WASH6P WAS protein family homolog 6 in Homo sapiens

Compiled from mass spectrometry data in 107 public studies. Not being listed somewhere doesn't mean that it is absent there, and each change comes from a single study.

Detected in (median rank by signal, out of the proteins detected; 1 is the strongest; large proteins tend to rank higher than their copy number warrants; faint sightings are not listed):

* colon cancer cells | rank 1600 of 6100 (1 study)
* VL-17A cells | rank 1900 of 6100 (1 study)
* iPSC-derived endothelial cells | rank 2100 of 6700 (1 study)
* PC-3 cells | rank 2400 of 7700 (2 studies, 2200 to 2600)
* HUVEC | rank 2400 of 7300 (2 studies, 1700 to 3100)
* endothelial colony forming cells | rank 2600 of 8300 (1 study)
* patient-derived tumoroids | rank 2400 of 6600 (1 study)
* cardiac endothelial cells | rank 2800 of 8400 (1 study)
* lung endothelial cells | rank 2800 of 8500 (1 study)
* kidney endothelial cells | rank 2800 of 8500 (1 study)
* aortic endothelial cells | rank 2900 of 8600 (1 study)
* cardiac fibroblasts | rank 2000 of 3900 (1 study)
* pancreatic islets | rank 2600 of 6900 (1 study)
* glioma stem cells | rank 2700 of 7000 (1 study)
* liver endothelial cells | rank 2900 of 8400 (1 study)
* SEM cells | rank 2900 of 8100 (1 study)
* dermal fibroblasts | rank 2400 of 5800 (4 studies, 2000 to 3200)
* blood outgrowth endothelial cells | rank 2900 of 8300 (1 study)
* brain endothelial cells | rank 3100 of 8500 (1 study)
* aortic smooth muscle cells | rank 2500 of 5300 (1 study)
* brain | rank 2800 of 6300 (1 study)
* cerebral organoids | rank 2900 of 6500 (2 studies, 2300 to 3500)
* K562 cells | rank 3200 of 7700 (3 studies, 3100 to 5800)
* keratinocytes | rank 2600 of 4900 (1 study)
* granulosa cells | rank 2800 of 5700 (1 study)
* articular chondrocytes | rank 3100 of 7200 (1 study)
* THP-1 macrophages | rank 2800 of 5500 (2 studies, 2700 to 2900)
* AC16 cells | rank 3000 of 6500 (2 studies, 2200 to 3800)
* substantia nigra | rank 2700 of 5000 (2 studies, 2300 to 3200)
* HMy2.C1R cells | rank 3400 of 7700 (1 study)
* MV4-11 cells | rank 3500 of 8100 (2 studies, 2700 to 4300)
* OPM-2 cells | rank 3500 of 8100 (1 study)
* A549 cells | rank 3300 of 7300 (4 studies, 2100 to 4900)
* HepG2 cells | rank 3600 of 8200 (3 studies, 2700 to 4800)
* intermediate monocytes | rank 2600 of 4100 (1 study)
* breast tumor | rank 2900 of 4900 (1 study)
* prostate cancer cells | rank 4000 of 9600 (1 study)
* stratum corneum | rank 2400 of 3500 (1 study)
* exocrine pancreas | rank 3500 of 6700 (1 study)
* blood neutrophils | rank 2700 of 4000 (1 study)
* ovarian tumor | rank 4000 of 8900 (1 study)
* melanoma cells | rank 3700 of 7400 (1 study)
* temporal cortex | rank 2800 of 4300 (1 study)
* brain organoids (Homo sapiens with Oropouche virus) | rank 3100 of 5200 (1 study)
* A375 cells | rank 3300 of 5900 (4 studies, 3300 to 4100)
* pancreas | rank 3400 of 6200 (1 study)
* KM12 cells | rank 3500 of 6700 (1 study)
* THP-1 cells | rank 3400 of 6000 (3 studies, 2900 to 3500)
* DU145 cells | rank 3500 of 6200 (2 studies, 3400 to 3500)
* A375R cells | rank 3400 of 5600 (1 study)
* H441 cells | rank 4000 of 7700 (2 studies, 3900 to 4100)
* T-REx-293 cells | rank 4300 of 8900 (1 study)
* CD8+ CAR-T cells | rank 3700 of 6400 (1 study)
* SW620 cells | rank 3700 of 6500 (1 study)
* choroid plexus organoids | rank 3700 of 6300 (1 study)
* MEG-01 cells | rank 4100 of 7400 (1 study)
* coronary artery endothelial cells | rank 3300 of 4800 (1 study)
* HEL cells | rank 3500 of 5500 (1 study)
* HEK293T cells | rank 3900 of 6500 (4 studies, 3000 to 5700)
* DKFZ-BT40 cells | rank 3600 of 5600 (1 study)
* LNCaP cells | rank 3700 of 6000 (1 study)
* NCI-H292 cells | rank 3700 of 6000 (1 study)
* induced pluripotent stem cells | rank 4400 of 8000 (3 studies, 3600 to 4800)
* HAP1 cells | rank 4100 of 7100 (3 studies, 2700 to 4400)
* DKFZ-BT66 cells | rank 3700 of 5700 (1 study)
* HEK293 cells | rank 4100 of 6800 (7 studies, 750 to 5000)
* LP-1 cells | rank 4500 of 8100 (1 study)
* OCI-Ly1 cells | rank 4500 of 7900 (1 study)
* T47D cells | rank 4000 of 5900 (1 study)
* head and neck squamous cell carcinoma tumor | rank 5000 of 9200 (1 study)
* enteroids | rank 4100 of 6300 (1 study)
* skin tumor | rank 4200 of 6500 (1 study)
* DLD-1 cells | rank 5000 of 9300 (2 studies, 4500 to 5500)
* BE(2)-C cells | rank 4800 of 7400 (1 study)
* Merkel cell carcinoma xenograft tumor (Homo sapiens with Mus musculus) | rank 6100 of 11000 (1 study)

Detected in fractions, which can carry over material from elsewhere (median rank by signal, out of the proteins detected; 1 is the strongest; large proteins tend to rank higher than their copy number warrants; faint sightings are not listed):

* foreskin fibroblasts, cytoplasm | rank 1400 of 5900 (1 study)
* neuroblastoma xenograft, plasma membrane | rank 1200 of 4300 (1 study)

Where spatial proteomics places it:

* cytosol (UniProt gives early endosome membrane and recycling endosome membrane) | A549 cells

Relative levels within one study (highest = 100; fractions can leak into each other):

* HUVEC 100, iPSC-derived endothelial cells 75, induced pluripotent stem cells 26

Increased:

* human Calu-3 cells; SARS-CoV-2 infection (24 h) vs mock: 1.4× (n=3)
* engineered cardiac microtissues from human embryonic stem cell-derived cardiomyocytes and fibroblasts; hESC-macrophage engraftment vs no macrophages, day 3: 2× (n=7)
* human fibroblast cells; Sendai virus (4 h) vs uninfected: 1.4× (n=2)
* human fibroblast cells; Sendai virus (6 h) vs uninfected: 1.6× (n=2)
* human fibroblast cells; Sendai virus (8 h) vs uninfected: 1.6× (n=2)
* induced hepatocytes differentiated from human iPSCs in culture vs human induced pluripotent stem cells; induced hepatocytes vs iPSCs, both control: 2.1× (n=5)
* human iPSC-derived endothelial cells vs human induced pluripotent stem cells; iPSC-derived endothelial cells (day 21) vs undifferentiated iPSCs: 3× (n=3)
* human KOLF2.1J iPSCs differentiated into neurons in culture; day 10 of neuronal differentiation vs undifferentiated iPSCs: 1.9× (n=5)
* human KOLF2.1J iPSCs differentiated into neurons in culture; day 14 of neuronal differentiation vs undifferentiated iPSCs: 1.7× (n=5)

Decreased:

* BRAF-inhibitor-resistant human A375R melanoma cells selected with PLX4032; CR-1-31-B (10 nM, 36 h) vs DMSO: 1.7× (n=4)
* lysosomes purified from human HEK293T cells; LYSET knockout vs wild type: 1.9× (n=3)
* human induced pluripotent stem cells 201B7 vs human dermal fibroblasts HDF1388 in culture; iPSC 201B7 vs parental dermal fibroblasts: 3.2× (n=3)
* decellularized extracellular matrix deposited by iPSC-derived cardiac fibroblasts; pro-fibrotic conditions (no bFGF, higher seeding density) vs control (bFGF): 2.2× (n=3)
* human MDA-MB-231 breast cancer cells vs human MCF-10A breast epithelial cells; MDA-MB-231 triple-negative breast cancer cells vs non-tumorigenic MCF-10A cells: 2× (n=9)
* tissue-engineered human veins; reconditioning with whole blood vs decellularized: 1.9× (n=15)

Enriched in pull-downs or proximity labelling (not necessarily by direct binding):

* streptavidin pull-downs of biotinylated proteins from human HEK293T cells; APEX2-HspB2 with equimolar HspB3 vs APEX2-NLS control: 4× (n=2)

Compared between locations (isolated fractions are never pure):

* Homo sapiens foreskin fibroblasts; nuclear vs cytoplasmic fraction, mock-infected: 3.2× lower (n=3)
* Homo sapiens; HUVECs vs iPSCs: 3.8× higher (n=3)
* Homo sapiens; islets vs exocrine tissue, non-pregnant: 1.5× higher (n=6)

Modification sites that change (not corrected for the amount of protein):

* S327 phosphorylation (Q9NQA3): human NCI-H358 lung cancer cells; MRTX1257 (72 h) vs DMSO: 1.4× higher (n=4)
* S327 phosphorylation (Q9NQA3): human MIA PaCa-2 pancreatic cancer cells; MRTX1257 (24 h) vs DMSO: 1.6× lower (n=4)
* S327 phosphorylation (Q9NQA3): human RPE1 epithelial cells; DYRK1B-SFB overexpression (doxycycline, 36 h) vs DYRK1B control line: 1.6× lower (n=2)
* S327 phosphorylation (Q9NQA3): human pluripotent stem cells differentiating into cerebral organoids; 8 days vs 0 min of differentiation: 1.7× lower (n=4)
* S327 phosphorylation (Q9NQA3): human SW-480 colorectal adenocarcinoma cells; LB-100 (4 µM, 12 h) vs untreated: 2.1× higher (n=4)